Sorbitol dehydrogenase (Sord), Rattus norvegicus

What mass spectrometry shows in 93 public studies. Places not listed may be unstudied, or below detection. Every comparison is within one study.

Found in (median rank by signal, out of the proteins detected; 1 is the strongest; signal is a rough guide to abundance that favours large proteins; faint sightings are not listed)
kidney [rank 110 of 4000 (6 studies, 78 to 170)]
liver [rank 97 of 3000 (14 studies, middle half 76 to 150)]
kidney tubules [rank 160 of 5900 (1 study)]
primary hepatocytes [rank 150 of 2200 (1 study)]
muscle [rank 120 of 1400 (1 study)]
ependymal cells [rank 110 of 1100 (1 study)]
urine [rank 250 of 1900 (1 study)]
spermatids [rank 400 of 4200 (1 study)]
glomerulus [rank 570 of 6200 (1 study)]
INS-1 cells [rank 530 of 5000 (1 study)]
spermatocytes [rank 530 of 4300 (1 study)]
liver microtissues [rank 240 of 880 (1 study)]
testis [rank 520 of 3000 (4 studies, 310 to 660)]
right atrium [rank 940 of 5700 (1 study)]
thymus [rank 770 of 3800 (1 study)]
right ventricle [rank 710 of 3200 (2 studies, 580 to 840)]
left ventricle [rank 940 of 5400 (1 study)]
heart [rank 840 of 4000 (11 studies, middle half 780 to 1000)]
left atrium [rank 1000 of 5600 (1 study)]
neurointermediate lobe of pituitary [rank 1200 of 7400 (2 studies, 840 to 1500)]
heart left ventricle [rank 840 of 3300 (4 studies, 500 to 1500)]
RCS cells [rank 860 of 3400 (1 study)]
PC12 cells [rank 840 of 2900 (2 studies, 610 to 1100)]
trigeminal ganglion [rank 1100 of 4800 (1 study)]
oligodendrocyte precursor cells [rank 960 of 3400 (1 study)]
INS-1E cells [rank 1300 of 6300 (2 studies, 1300 to 1400)]
heart ventricle [rank 790 of 2100 (1 study)]
bronchoalveolar lavage fluid [rank 580 of 1100 (1 study)]
spleen [rank 900 of 2600 (1 study)]
lateral septum [rank 1200 of 3800 (1 study)]
astrocytes [rank 1200 of 3700 (1 study)]
INS-1 832/13 cells [rank 1100 of 3200 (1 study)]
NR8383 cells [rank 1600 of 6000 (1 study)]
cochlea [rank 920 of 2000 (1 study)]
C6 cells [rank 770 of 1300 (1 study)]
spinal cord [rank 1700 of 5500 (4 studies, 1100 to 2100)]
frontal cortex [rank 1800 of 5800 (2 studies, 1700 to 2000)]
lung [rank 1700 of 5100 (3 studies, 1300 to 4500)]
visual cortex [rank 1100 of 1900 (1 study)]
spinal dorsal horn [rank 1000 of 1700 (1 study)]
brain [rank 1300 of 2800 (7 studies, 690 to 1900)]
cardiomyocyte-neuron co-culture [rank 1300 of 2500 (1 study)]
colon [rank 1100 of 1800 (1 study)]
medial prefrontal cortex [rank 1900 of 4500 (1 study)]
hippocampus [rank 1900 of 4600 (8 studies, middle half 1700 to 2500)]
ovary [rank 1400 of 2400 (1 study)]
skeletal muscle [rank 1800 of 3400 (1 study)]
cortical neurons [rank 2100 of 4700 (1 study)]
medial amygdala [rank 2100 of 4500 (1 study)]
submandibular gland [rank 2100 of 4700 (1 study)]
neocortex [rank 1800 of 3300 (1 study)]
cardiomyocytes [rank 2100 of 4200 (2 studies)]
cardiac fibroblasts [rank 1700 of 2800 (1 study)]
nucleus accumbens [rank 2500 of 5900 (2 studies, 1800 to 3300)]
bone marrow mesenchymal stromal cells [rank 2900 of 7300 (1 study)]
cerebellar white matter [rank 2400 of 4900 (1 study)]
cultured neuronal cells [rank 2700 of 6300 (1 study)]
Sertoli cells [rank 2500 of 4400 (1 study)]
cerebellum molecular layer [rank 3100 of 5100 (1 study)]

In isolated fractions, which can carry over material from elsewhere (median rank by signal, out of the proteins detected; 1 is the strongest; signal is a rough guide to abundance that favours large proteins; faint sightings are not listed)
primary hepatocytes, culture medium [rank 74 of 720 (1 study)]
outer renal cortex, depleted of abundant proteins [rank 140 of 1500 (1 study)]
juxtamedullary renal cortex, depleted of abundant proteins [rank 180 of 1500 (1 study)]
liver, microsomes [rank 410 of 5400 (1 study)]
INS-1E cells, cytoplasm [rank 730 of 6800 (1 study)]

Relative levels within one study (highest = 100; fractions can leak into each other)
liver 100, kidney 47, testis 7, heart 4, down to skeletal muscle 1
kidney 100, testis 23, lung 5, skeletal muscle 4
liver 100, kidney 65, testis 12, brain 6
tumor cell spheroids 100, angiotumoroids 49, microvascular fragment spheroids 14
fractions of INS-1E cells: cytoplasm 100, whole 35, nucleus 1, membranes 1

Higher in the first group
angiotumoroids of primary rat breast tumor cells co-cultured with adipose-derived microvascular fragments in low-attachment culture vs spheroids of rat adipose-derived microvascular fragments grown in low-attachment culture | angiotumoroid (tumor cells plus microvascular fragments) vs microvascular fragment spheroid | 3.5-fold (n=4)
membrane-enriched fraction of rat L6 myoblast cell line differentiated into myotubes | 7-day myotubes vs undifferentiated myoblasts | 1.6-fold (n=3)

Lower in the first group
angiotumoroids of primary rat breast tumor cells co-cultured with adipose-derived microvascular fragments in low-attachment culture vs spheroids of primary rat breast tumor cells grown in low-attachment culture | angiotumoroid (tumor cells plus microvascular fragments) vs tumor cell spheroid | 2.1-fold (n=4)
colonic epithelial cells isolated from male Wistar Munich rats | bile acid diet (1% w/w, 10 days) vs control diet | 1.4-fold (n=5)
neonatal rat ventricular myocytes in culture | Tbx18 transduction vs GFP transduction | 1.5-fold (n=5)
rat PC12 cells (total cell lysate) | ATG5 knockout vs wild type | 1.5-fold (n=3)

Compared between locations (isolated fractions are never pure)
Rattus norvegicus | brain vs liver | 14-fold lower (n=3)
Rattus norvegicus | C6 glioma cells vs astrocytes | quantified only in Astrocytes alone (n=11)
femoral bone tissue of rats | defect callus with scaffold vs contralateral bone, diabetic rats, 21 days | 1.5-fold lower (n=4)
Rattus norvegicus INS-1E cells | cytoplasm vs total lysate | 2.1-fold higher (n=3)
Rattus norvegicus INS-1E cells | membrane fraction vs total lysate | 46-fold lower (n=3)
Rattus norvegicus INS-1E cells | nucleus vs total lysate | 34-fold lower (n=3)
Rattus norvegicus | kidney vs lung | 32-fold higher (n=8, technical repeats)
Rattus norvegicus | kidney vs liver | 1.7-fold lower (n=3)
Rattus norvegicus | tubules vs glomeruli, after ex vivo perifusion | 7-fold higher (n=3)
Rattus norvegicus | liver vs brain | 54-fold higher (n=8, technical repeats)
Rattus norvegicus | lung vs kidney | 23-fold lower (n=4)
Rattus norvegicus | skeletal muscle vs heart | 3.5-fold lower (n=8, technical repeats)
Rattus norvegicus | leg muscle vs kidney | 20-fold lower (n=4)
Rattus norvegicus | testis vs liver, both fresh frozen | 6.8-fold lower (n=4)
Rattus norvegicus | testis vs kidney | 4.3-fold lower (n=4)
Rattus norvegicus | testis vs liver | 6.9-fold lower (n=3)